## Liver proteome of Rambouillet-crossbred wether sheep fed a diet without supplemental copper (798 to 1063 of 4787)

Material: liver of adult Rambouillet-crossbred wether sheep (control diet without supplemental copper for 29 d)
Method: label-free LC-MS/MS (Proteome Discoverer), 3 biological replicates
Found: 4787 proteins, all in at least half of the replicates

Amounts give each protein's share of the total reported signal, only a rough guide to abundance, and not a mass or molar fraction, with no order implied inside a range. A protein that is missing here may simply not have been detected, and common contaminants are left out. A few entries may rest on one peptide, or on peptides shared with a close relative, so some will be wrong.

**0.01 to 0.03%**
A8IF71 (Calpain-2 catalytic subunit)
ACTR2 (actin-related protein 2 isoform X2)
ARL6IP1 (ADP-ribosylation factor-like 6 interacting protein 1)
BZW1 (Basic leucine zipper and W2 domains 1)
CARHSP1 (Calcium regulated heat stable protein 1)
CHCHD3 (Coiled-coil-helix-coiled-coil-helix domain containing 3)
CHD8 (Chromodomain-helicase-DNA-binding protein 8)
CORO1C (Coronin)
CRYM (Ketimine reductase mu-crystallin)
CUL5 (Cullin 5)
CYCS (Cytochrome c)
DDAH1 (dimethylargininase)
DDX1 (ATP-dependent RNA helicase)
DHFR (Dihydrofolate reductase)
DHX9 (RNA helicase)
DNAJC3 (DnaJ heat shock protein family (Hsp40) member C3)
DYNLL2 (Dynein light chain)
EIF3A (Eukaryotic translation initiation factor 3 subunit A)
EIF4G1 (Eukaryotic translation initiation factor 4 gamma 1)
ERO1A (Endoplasmic reticulum oxidoreductase 1 alpha)
GCLC (Glutamate--cysteine ligase)
GLYCTK (Glycerate kinase)
GRHPR (Glyoxylate and hydroxypyruvate reductase)
GSTM3 (Glutathione S-transferase)
HARS1 (Histidine--tRNA ligase, cytoplasmic)
HINT1 (Histidine triad nucleotide-binding protein 1)
ILVBL (2-hydroxyacyl-CoA lyase 2)
IQGAP1 (IQ motif containing GTPase activating protein 1)
ITIH2 (Inter-alpha-trypsin inhibitor heavy chain 2)
JEQ12_000030 (Alanine--glyoxylate aminotransferase)
JEQ12_000071 (Aminotransferase class V domain-containing protein)
JEQ12_000121 (RRM domain-containing protein)
JEQ12_000284 (Ubiquinol-cytochrome C reductase hinge domain-containing protein)
JEQ12_000344 (Uncharacterized protein)
JEQ12_000684 (F-actin-capping protein subunit alpha)
JEQ12_001052 (Pentraxin)
JEQ12_001309 (coproporphyrinogen oxidase)
JEQ12_001429 (Myosin light chain kinase, smooth muscle)
JEQ12_001509 (ATP-dependent RNA helicase)
JEQ12_001714 (Ceruloplasmin)
JEQ12_001936 (Carbonyl reductase (NADPH))
JEQ12_002032 (Uncharacterized protein)
JEQ12_002675 (Anion exchange protein)
JEQ12_002733 (Cytidyltransferase-like domain-containing protein)
JEQ12_002751 (ATP-citrate synthase)
JEQ12_002845 (Ribosomal protein L19)
JEQ12_002868 (Importin subunit beta-1)
JEQ12_003153 (Complement component 1 Q subcomponent-binding protein, mitochondrial)
JEQ12_003362 (Dehydrogenase/reductase SDR family member 11)
JEQ12_003477 (LRRNT domain-containing protein)
JEQ12_003509 (STAS domain-containing protein)
JEQ12_003568 (3'(2'),5'-bisphosphate nucleotidase 1)
JEQ12_003569 (isoleucine--tRNA ligase)
JEQ12_003626 (Heterogeneous nuclear ribonucleoprotein U)
JEQ12_003651 (Sodium/potassium-transporting ATPase subunit beta)
JEQ12_004251 (Serine hydrolase RBBP9)
JEQ12_004308 (NADP-dependent oxidoreductase domain-containing protein)
JEQ12_004533 (Minor histocompatibility antigen H13)
JEQ12_004903 (Acyl-CoA synthetase family member 3, mitochondrial)
JEQ12_004927 (5-hydroxyisourate hydrolase)
JEQ12_005239 (KRAB domain-containing protein)
JEQ12_005871 (Uncharacterized protein)
JEQ12_005950 (Apolipoprotein C-III)
JEQ12_005973 (Tetratricopeptide repeat protein 36)
JEQ12_005976 (Coatomer subunit delta)
JEQ12_006057 (Coatomer subunit beta)
JEQ12_007165 (PPIase cyclophilin-type domain-containing protein)
JEQ12_007468 (SEC14-like protein 4)
JEQ12_007469 (CRAL-TRIO domain-containing protein)
JEQ12_007493 (14-3-3 domain-containing protein)
JEQ12_007946 (Pinin)
JEQ12_008087 (creatine kinase)
JEQ12_008339 (PCI domain-containing protein)
JEQ12_008356 (Pyruvate dehydrogenase E1 component subunit beta)
JEQ12_008364 (UDENN domain-containing protein)
JEQ12_008378 (Choline dehydrogenase)
JEQ12_008488 (Cyclic nucleotide-binding domain-containing protein)
JEQ12_008671 (Ras-related protein Rab-14)
JEQ12_008673 (Complement C5)
JEQ12_009353 (Squalene synthase)
JEQ12_010118 (Heterogeneous nuclear ribonucleoprotein R)
JEQ12_010149 (Cytidine deaminase)
JEQ12_010243 (RING-type E3 ubiquitin transferase)
JEQ12_010491 (valine--tRNA ligase)
JEQ12_010650 (Uncharacterized protein)
JEQ12_010806 (SH3 domain-containing protein)
JEQ12_010836 (Receptor-interacting serine/threonine-protein kinase 1)
JEQ12_011311 (Coronin)
JEQ12_011400 (AP-2 complex subunit alpha)
JEQ12_011437 (26S proteasome non-ATPase regulatory subunit 13)
JEQ12_011910 (Cadherin domain-containing protein)
JEQ12_011952 (L-fuconate dehydratase)
JEQ12_011976 (NADH dehydrogenase [ubiquinone] flavoprotein 2, mitochondrial)
JEQ12_011982 (MSP domain-containing protein)
JEQ12_012190 (Peptidase S1 domain-containing protein)
JEQ12_012707 (ATP synthase subunit f, mitochondrial)
JEQ12_013021 (Peroxiredoxin-like 2 activated in M-CSF stimulated monocytes)
JEQ12_013170 (ceramidase)
JEQ12_013280 (DNA polymerase)
JEQ12_013312 (Ribosomal protein L15)
JEQ12_013560 (Proteasome subunit beta)
JEQ12_013918 (GRIP domain-containing protein)
JEQ12_014010 (Pentacotripeptide-repeat region of PRORP domain-containing protein)
JEQ12_014284 (Early endosome antigen 1)
JEQ12_014589 (Prostaglandin E synthase 3)
JEQ12_014903 (deoxyribose-phosphate aldolase)
JEQ12_015003 (Complement C1r subcomponent-like protein)
JEQ12_015054 (NAD-dependent epimerase/dehydratase domain-containing protein)
JEQ12_015112 (Galectin)
JEQ12_015120 (Histone H1.0)
JEQ12_015137 (Activating signal cointegrator 1 complex subunit 3)
JEQ12_015215 (Tubulin--tyrosine ligase-like protein 12)
JEQ12_015300 (Aromatic-L-amino-acid decarboxylase)
JEQ12_015536 (Endonuclease/exonuclease/phosphatase family domain-containing protein 1)
JEQ12_015924 (Amine oxidase)
JEQ12_016391 (40S ribosomal protein S28)
JEQ12_016792 (Heat shock 70 kDa protein 4)
JEQ12_016815 (Transforming growth factor-beta-induced protein ig-h3)
JEQ12_016867 (NADH dehydrogenase [ubiquinone] 1 alpha subcomplex subunit 2)
JEQ12_016899 (Protein diaphanous homolog 1)
JEQ12_016930 (Amidohydrolase-related domain-containing protein)
JEQ12_017059 (Arginine--tRNA ligase, cytoplasmic)
JEQ12_017080 (Cytochrome c oxidase subunit 7C, mitochondrial)
JEQ12_017312 (HMG box domain-containing protein)
JEQ12_017657 (Acyl-coenzyme A oxidase)
JEQ12_017707 (ATP synthase subunit e, mitochondrial)
JEQ12_017772 (Tubulin-specific chaperone A)
JEQ12_018391 (Eukaryotic translation initiation factor 2 subunit 1)
JEQ12_018619 (Transketolase-like pyrimidine-binding domain-containing protein)
JEQ12_018748 (Prolyl endopeptidase)
JEQ12_018772 (E3 UFM1-protein ligase 1)
JEQ12_018991 (Plasminogen)
JEQ12_019133 (Cytochrome c domain-containing protein)
JEQ12_019315 (Uncharacterized protein)
JEQ12_019503 (Cytochrome b-c1 complex subunit 7)
JEQ12_019598 (Sulfatase N-terminal domain-containing protein)
JEQ12_019731 (Pyruvate dehydrogenase E1 component subunit alpha)
JEQ12_019821 (glycerol kinase)
JEQ12_020185 (Rab GDP dissociation inhibitor)
JEQ12_020328 (Phospholipid-transporting ATPase)
LOC101104050 (Cytochrome P450 20A1)
LOC101108851 (isopentenyl-diphosphate Delta-isomerase)
LOC101111247 (Nodal modulator 1)
LOC101114408 (Carbonyl reductase (NADPH))
LOC101118447 (UDP-glucuronosyltransferase)
LOC101119509 (Serpin A3-8)
LOC101121621 (Cytochrome b5 type B)
LOC106990434 (40S ribosomal protein S12)
LOC114118453 (60S ribosomal protein L34)
MANF (Mesencephalic astrocyte derived neurotrophic factor)
MCEE (Methylmalonyl-CoA epimerase)
MESD (LRP chaperone MESD)
MSRA (peptide-methionine (S)-S-oxide reductase)
NAXE (NAD(P)H-hydrate epimerase)
NUDT12 (NAD-capped RNA hydrolase NUDT12)
OGDH (oxoglutarate dehydrogenase (succinyl-transferring))
OLA1 (Obg-like ATPase 1)
PEPD (Peptidase D)
PKM (Pyruvate kinase)
PRODH2 (Proline dehydrogenase)
PSMB2 (Proteasome subunit beta)
PSMB4 (Proteasome subunit beta)
PSMB5 (Proteasome subunit beta)
PSMC3 (Proteasome 26S subunit, ATPase 3)
PSMC6 (Proteasome 26S subunit, ATPase 6)
PTBP1 (Polypyrimidine tract-binding protein 1)
PTGFRN (Prostaglandin F2 receptor inhibitor)
RAB7A (RAB7A, member RAS oncogene family)
RAP2C (Ras-related protein Rap-2)
RPL35A (60S ribosomal protein L35a)
RPS14 (Ribosomal protein S14)
RPS21 (40S ribosomal protein S21)
RTCB (RNA-splicing ligase RtcB homolog)
SACM1L (SAC1 like phosphatidylinositide phosphatase)
SDHD (Succinate dehydrogenase [ubiquinone] cytochrome b small subunit, mitochondrial)
SEC61A1 (SEC61 translocon subunit alpha 1)
SLC25A11 (Mitochondrial 2-oxoglutarate/malate carrier protein)
SSR4 (Translocon-associated protein subunit delta)
TCTP (Tumor protein translationally-controlled 1)
TM7SF2 (Transmembrane 7 superfamily member 2)
TMED9 (Transmembrane p24 trafficking protein 9)
VPS35 (Vacuolar protein sorting-associated protein 35)
W5NZW7 (Surfeit locus protein 1)
W5P669 (Tubulin beta chain)
W5P8M9 (4a-hydroxytetrahydrobiopterin dehydratase)
W5PL79 (Multifunctional fusion protein)
W5PS23 (STEAP3 metalloreductase)
W5PSQ7 (Ig-like domain-containing protein)
W5Q2R9 (UBC core domain-containing protein)
W5Q9E9 (Translocon-associated protein subunit alpha)

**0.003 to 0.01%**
A1CF (APOBEC1 complementation factor)
ACSS2 (propionate--CoA ligase)
ANXA11 (Annexin)
ATP6V1B2 (Vacuolar proton pump subunit B)
ATP8 (ATP synthase protein 8)
B2MVW9 (ADP/ATP translocase)
CAPZA2 (F-actin-capping protein subunit alpha)
CTNNB1 (Catenin beta 1)
DDX39B (RNA helicase)
DDX3X (DEAD-box helicase 3 X-linked)
EIF2S3 (protein-synthesizing GTPase)
EIF3C (Eukaryotic translation initiation factor 3 subunit C)
EIF3L (Eukaryotic translation initiation factor 3 subunit L)
FLOT1 (Flotillin)
FTCDNL1 (Formiminotransferase cyclodeaminase N-terminal like)
JEQ12_000630 (serine--tRNA ligase)
JEQ12_002086 (Periostin)
JEQ12_002288 (HpcH/HpaI aldolase/citrate lyase domain-containing protein)
JEQ12_002378 (ABC transporter domain-containing protein)
JEQ12_002750 (Outer dynein arm-docking complex subunit 4)
JEQ12_002924 (Collagen alpha-1(I) chain)
JEQ12_003136 (Phospholipase)
JEQ12_003217 (Unconventional myosin-Ic)
JEQ12_003239 (Bleomycin hydrolase)
JEQ12_003903 (Enoyl reductase (ER) domain-containing protein)
JEQ12_004140 (60S ribosomal protein L38)
JEQ12_004203 (Mannose receptor C-type 1)
JEQ12_004804 (Lysine--tRNA ligase)
JEQ12_005265 (26S proteasome non-ATPase regulatory subunit 8)
JEQ12_005526 (EF-hand domain-containing protein)
JEQ12_006865 (NADH dehydrogenase [ubiquinone] iron-sulfur protein 4, mitochondrial)
JEQ12_007448 (AP complex subunit beta)
JEQ12_008214 (60S ribosomal protein L14)
JEQ12_008389 (Inter-alpha-trypsin inhibitor heavy chain H1)
JEQ12_008695 (Tenascin)
JEQ12_009820 (Bifunctional purine biosynthesis protein ATIC)
JEQ12_009852 (Sterol 26-hydroxylase, mitochondrial)
JEQ12_011413 (SH3 domain-containing protein)
JEQ12_012572 (Beta-glucuronidase)
JEQ12_013497 (Aminotransferase class I/classII domain-containing protein)
JEQ12_013623 (Thymidylate kinase-like domain-containing protein)
JEQ12_013713 (Ras-related protein Rab-10)
JEQ12_013953 (Reticulon)
JEQ12_014611 (C3H1-type domain-containing protein)
JEQ12_014690 (Histidine ammonia-lyase)
JEQ12_015017 (Ubiquitin carboxyl-terminal hydrolase)
JEQ12_015023 (Parathymosin)
JEQ12_016147 (Docosahexaenoic acid omega-hydroxylase CYP4F3-like)
JEQ12_016295 (Tropomyosin alpha-3 chain)
JEQ12_016419 (K Homology domain-containing protein)
JEQ12_016907 (Glucosamine-6-phosphate isomerase)
JEQ12_017321 (O-phosphoseryl-tRNA(Sec) selenium transferase)
JEQ12_017542 (Annexin)
JEQ12_017686 (Mitochondrial proton/calcium exchanger protein)
JEQ12_018313 (Ribosome receptor lysine/proline rich domain-containing protein)
JEQ12_018398 (NADP-retinol dehydrogenase)
JEQ12_018833 (FERM domain-containing protein)
JEQ12_019454 (Amidohydrolase-related domain-containing protein)
LAMP2 (Lysosomal associated membrane protein 2)
LOC101113583 (Lanosterol 14-alpha demethylase)
LOC114116830 (60S ribosomal protein L9)
MVK (Mevalonate kinase)
PACSIN3 (Protein kinase C and casein kinase substrate in neurons 3)
PAFAH1B1 (Platelet-activating factor acetylhydrolase IB subunit alpha)
PRDX1 (Peroxiredoxin 1)
PSMB3 (Proteasome subunit beta)
SEC13 (SEC13 homolog, nuclear pore and COPII coat complex component)
SEC14L4 (SEC14 like lipid binding 4)
SEC22B (Vesicle-trafficking protein SEC22b)
SEC62 (Translocation protein SEC62)
SLC25A15 (mitochondrial ornithine transporter 1 isoform X1)
SRP68 (Signal recognition particle subunit SRP68)
TBCEL (Tubulin folding cofactor E like)
TPM1 (Tropomyosin 1)
TUBB (Tubulin beta chain)
W5P1W7 (Nucleophosmin)